## Zymomonas mobilis ZMO1043 – LemA family protein

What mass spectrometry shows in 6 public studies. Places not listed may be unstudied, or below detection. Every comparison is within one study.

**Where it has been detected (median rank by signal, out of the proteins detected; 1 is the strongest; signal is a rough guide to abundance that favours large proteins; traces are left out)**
• cultured cells — #790 of 1500 (6 studies, 420 to 1100)

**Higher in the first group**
• oxygen exposure for 60 min vs anaerobic time zero [Zymomonas mobilis ZM4 cultures in minimal glucose medium]: 1.8-fold (n=3)
• oxygen exposure for 120 min vs anaerobic time zero [Zymomonas mobilis ZM4 cultures in minimal glucose medium]: 1.9-fold (n=3)
• ammonium-limited shift to N2 fixation (1 h) vs ammonium-replete control at 1 h [anaerobic minimal-medium cultures of Zymomonas mobilis ZM4 grown on glucose]: 1.9-fold (n=2)
• ammonium-limited shift to N2 fixation (2 h) vs ammonium-replete control at 2 h [anaerobic minimal-medium cultures of Zymomonas mobilis ZM4 grown on glucose]: 1.8-fold (n=2)
• 6 h vs first sample during ammonium-limited shift to N2 fixation [anaerobic minimal-medium cultures of Zymomonas mobilis ZM4 grown on glucose]: 1.9-fold (n=3)
• 0.15 M isobutanol vs untreated minimal medium [Zymomonas mobilis ZM4 cultures grown anaerobically]: 2-fold (n=4)

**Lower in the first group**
• cellobiose-adapted growth vs glucose growth [extracellular fraction (culture supernatant) of Zymomonas mobilis ZM4 expressing Caulobacter crescentus glycosyl hydrolase GH3]: 2.4-fold (n=3)
• sucrose-adapted growth vs glucose growth [extracellular fraction (culture supernatant) of Zymomonas mobilis ZM4 expressing Caulobacter crescentus glycosyl hydrolase GH3]: 2.8-fold (n=3)